## Amoxicillin and luminal metabolites of the mouse mid small intestine

Mice were given amoxicillin, a beta-lactam antibiotic, or vehicle in their drinking water for 24 hours, and contents of the mid small intestine were analysed by untargeted LC-MS/MS. Gut bacteria deconjugate taurine-linked bile acids and transform them into secondary bile acids. They also metabolize soy isoflavones from the chow, turning daidzein into equol, for example.

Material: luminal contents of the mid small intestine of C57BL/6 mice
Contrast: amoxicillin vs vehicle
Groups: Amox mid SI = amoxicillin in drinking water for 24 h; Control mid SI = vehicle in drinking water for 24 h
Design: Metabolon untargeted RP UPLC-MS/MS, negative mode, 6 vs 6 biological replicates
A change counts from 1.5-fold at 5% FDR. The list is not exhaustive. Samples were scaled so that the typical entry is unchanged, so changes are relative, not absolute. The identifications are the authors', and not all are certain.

Of 435 compounds compared, 37 were higher and 43 lower in “Amox mid SI” than in “Control mid SI”.

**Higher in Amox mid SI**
Amoxicillin; 37-fold, 6/6 agree, q=1e-05
Soyasaponin III; 16-fold, 6/6 agree, q=0.001
Dihydroferulic acid sulfate; 15-fold, 6/6 agree, q=0.0001
Pyroglutamylvaline; 14-fold, 6/6 agree, q=0.0002
Dihydrocaffeic acid sulfate; 14-fold, 6/6 agree, q=0.003
Pyroglutamylalanine (tentative); 12-fold, 6/6 agree, q=2e-05
cAMP; 9.2-fold, 6/6 agree, q=4e-05
Taurocholenate sulfate (tentative); 9.1-fold, 6/6 agree, q=0.04
Glycitein sulfate; 9-fold, 6/6 agree, q=0.02
Soyasaponin II; 8.9-fold, 6/6 agree, q=0.002
Vanilloylglycine; 6.3-fold, 6/6 agree, q=0.0001
S-Adenosylhomocysteine; 6.2-fold, 6/6 agree, q=0.004
5alpha-Pregnane-3beta,20alpha-diol disulfate; 6.1-fold, 6/6 agree, q=0.005
Ferulylglycine; 5.4-fold, 6/6 agree, q=0.002
Pregnenetriol disulfate (tentative); 5-fold, 6/6 agree, q=0.0002
3-Methoxycatechol sulfate; 5-fold, 6/6 agree, q=0.04
Soyasaponin I; 4.9-fold, 6/6 agree, q=0.01
Naringenin 7-glucuronide; 4.6-fold, 6/6 agree, q=0.0006
Glycitein glucuronide (tentative); 3.9-fold, 6/6 agree, q=0.005
Daidzein sulfate; 3.8-fold, 5/6 agree, q=0.03
Taurochenodeoxycholic acid; 3.6-fold, 6/6 agree, q=0.04
Apigenin glucuronide; 3.4-fold, 5/6 agree, q=0.05
Ferulic acid 4-sulfate; 3.4-fold, 6/6 agree, q=0.004
Genistein glucuronide (tentative); 3.4-fold, 5/6 agree, q=0.02
Daidzein 7-O-glucuronide; 3.4-fold, 5/6 agree, q=0.02
Taurocholic acid; 3.2-fold, 6/6 agree, q=0.04
Taurochenodeoxycholic acid sulfate; 3-fold, 6/6 agree, q=0.01
N6-Carbamoylthreonyladenosine; 2.9-fold, 6/6 agree, q=0.01
Biopterin; 2.8-fold, 6/6 agree, q=0.03
7alpha-Hydroxy-3-oxo-4-cholestenoic acid; 2.7-fold, 6/6 agree, q=0.03
Tauroursodeoxycholic acid; 2.7-fold, 6/6 agree, q=0.03
16-Hydroxypalmitic acid; 2.4-fold, 5/6 agree, q=0.04
4-Hydroxyhippuric acid; 2.2-fold, 6/6 agree, q=0.05
Indoleacetic acid; 2.2-fold, 5/6 agree, q=0.04
2-Hydroxypalmitic acid; 2-fold, 6/6 agree, q=0.01
Sulfate (tentative); 2-fold, 6/6 agree, q=0.02
2-Hydroxystearic acid; 1.9-fold, 6/6 agree, q=0.009

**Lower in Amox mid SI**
Deoxycholic acid; 480-fold, 6/6 agree, q=2e-05
3-Dehydrodeoxycholic acid; 110-fold, 6/6 agree, q=2e-05
12-Ketolithocholic acid; 67-fold, 6/6 agree, q=4e-05
6-Oxolithocholic acid; 57-fold, 6/6 agree, q=4e-05
Hyodeoxycholic acid; 40-fold, 6/6 agree, q=0.0003
6beta-Hydroxylithocholic acid; 38-fold, 6/6 agree, q=0.0003
12-Dehydrocholic acid; 32-fold, 6/6 agree, q=0.0002
Hyocholic acid; 28-fold, 6/6 agree, q=0.0002
TMP; 27-fold, 5/6 agree, q=0.02
Ursodeoxycholic acid; 25-fold, 6/6 agree, q=0.003
alpha-Muricholic acid; 24-fold, 6/6 agree, q=0.004
7-Ketodeoxycholic acid; 19-fold, 6/6 agree, q=0.0004
Ursocholic acid; 13-fold, 6/6 agree, q=0.0004
7-Ketolithocholic acid; 12-fold, 6/6 agree, q=0.0003
3-Dehydrocholic acid; 12-fold, 6/6 agree, q=0.005
Dehydrolithocholic acid; 11-fold, 6/6 agree, q=0.0003
Chenodeoxycholic acid; 10-fold, 6/6 agree, q=0.007
Lithocholic acid; 10-fold, 6/6 agree, q=0.0006
Indolelactic acid; 7.9-fold, 6/6 agree, q=0.02
Equol; 6.7-fold, 5/6 agree, q=0.01
3'-AMP; 6.3-fold, 6/6 agree, q=0.002
Equol glucuronide; 5.6-fold, 5/6 agree, q=0.04
Cholic acid; 5.4-fold, 6/6 agree, q=0.01
12,13-DiHOME; 5-fold, 6/6 agree, q=0.02
Naringenin 7-O-glucoside; 4.9-fold, 6/6 agree, q=0.03
10-Hydroxystearic acid; 4.9-fold, 6/6 agree, q=0.0008
Phenyllactic acid; 4.8-fold, 6/6 agree, q=0.0006
N-Linoleoyltaurine (tentative); 4.7-fold, 6/6 agree, q=0.01
N-Linolenoyltaurine (tentative); 4.6-fold, 6/6 agree, q=0.02
Enterolactone; 3.6-fold, 6/6 agree, q=0.03
Dihydroferulic acid; 3.5-fold, 6/6 agree, q=0.0009
N-Arachidonoyltaurine; 2.7-fold, 6/6 agree, q=0.03
4-Methyl-2-oxopentanoic acid; 2.6-fold, 6/6 agree, q=0.03
3-(4-Hydroxyphenyl)lactic acid; 2.6-fold, 6/6 agree, q=0.04
Gentisic acid; 2.5-fold, 5/6 agree, q=0.05
LPE 14:0; 2.5-fold, 6/6 agree, q=0.03
N-Lactoylphenylalanine; 2.3-fold, 6/6 agree, q=0.02
5-HEPE; 2.2-fold, 6/6 agree, q=0.03
FA 15:0; 2.1-fold, 6/6 agree, q=0.04
N-Lactoyl leucine; 2.1-fold, 6/6 agree, q=0.02
LPE P-18:1 (tentative); 2.1-fold, 6/6 agree, q=0.004
N-Lactoyl tyrosine; 2.1-fold, 6/6 agree, q=0.01
LPI 18:2 (tentative); 1.7-fold, 6/6 agree, q=0.04

Unconjugated and secondary bile acids fall steeply, while taurocholic and taurochenodeoxycholic acids rise, a pattern consistent with reduced bacterial deconjugation. Soy-derived isoflavone conjugates and soyasaponins accumulate while equol, a bacterial product of daidzein, falls. The microbial aromatic-acid products indolelactic and phenyllactic acid also decrease.